**Homo sapiens LIPH (Lipase member H)**

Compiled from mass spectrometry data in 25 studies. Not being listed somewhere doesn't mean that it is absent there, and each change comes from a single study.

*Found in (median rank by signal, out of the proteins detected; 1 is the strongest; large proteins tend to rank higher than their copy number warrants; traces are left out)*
  LS1034 cells; no. 1200 of 7900 (1 study)
  sweat; no. 580 of 920 (2 studies, 560 to 600)
  tear fluid; no. 1000 of 2700 (4 studies, 510 to 1600)
  patient-derived tumoroids; no. 2700 of 6600 (1 study)
  peripheral blood mononuclear cells; no. 2900 of 6600 (1 study)
  Calu-3 cells; no. 3600 of 7400 (1 study)
  Calu-3 cells (Homo sapiens with Severe acute respiratory syndrome coronavirus 2); no. 4400 of 7400 (2 studies, 4100 to 4800)
  Caco-2 cells; no. 4500 of 7400 (1 study)
  Caco-2 cells (Homo sapiens with Severe acute respiratory syndrome coronavirus 2); no. 4500 of 7400 (1 study)
  SU.86.86 cells; no. 4800 of 7900 (1 study)
  lung; no. 6100 of 8800 (1 study)
  colorectal tumor; no. 6800 of 10000 (1 study)

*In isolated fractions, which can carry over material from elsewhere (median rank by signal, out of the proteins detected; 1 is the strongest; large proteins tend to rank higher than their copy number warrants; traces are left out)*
  PANC-1 cells, culture medium; no. 280 of 1200 (1 study)
  pancreatic cancer cell lines, cell surface; no. 800 of 3600 (1 study)

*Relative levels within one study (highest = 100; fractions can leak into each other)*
  NCI-H1437 cells culture medium 100, NCI-H1975 cells culture medium 21

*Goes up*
  gefitinib (48 h) vs untreated, both with BCL6 siRNA [human A431 epidermoid carcinoma cells]: 1.6x (n=3)
  ancestral SARS-CoV-2 (7 days) vs not infected [human Calu-3 lung adenocarcinoma cells]: 1.4x (n=3)
  alpha variant SARS-CoV-2 (7 days) vs not infected [human Calu-3 lung adenocarcinoma cells]: 1.7x (n=3)
  covalent PIN1 inhibitor CL41 vs DMSO [cultured human cells]: 1.6x (n=2)
  covalent PIN1 inhibitor CL71 vs DMSO [cultured human cells]: 1.8x (n=2)
  covalent PIN1 inhibitor CL74 vs DMSO [cultured human cells]: 1.3x (n=2)
  apical-out suspension culture vs Matrigel culture, both in differentiation medium for 6 days [human jejunal enteroids derived from adult stem cells]: 3.2x (n=4)
  palbociclib (7 days) vs DMSO [serum-free culture medium of human MDA-MB-231 breast cancer cells]: 2.1x (n=3)
  hypoxia vs normoxia, both at pH 6.4 [human SW1222 colorectal cancer cells]: 2.2x (n=3)

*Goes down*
  SARS-CoV-2 infection (24 h) vs mock [human Calu-3 cells]: 1.4x (n=3)
  squamous cell carcinoma vs adenocarcinoma [early-stage non-small cell lung cancer tumours]: 1.6x (n=32)
  large cell neuroendocrine carcinoma vs adenocarcinoma [early-stage non-small cell lung cancer tumours]: 1.9x (n=10)

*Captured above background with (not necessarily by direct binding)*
  basolateral biotinylated pull-down vs non-biotinylated background [NeutrAvidin pull-downs from polarized human T84 cell monolayers on transwell inserts]: 2x (n=4)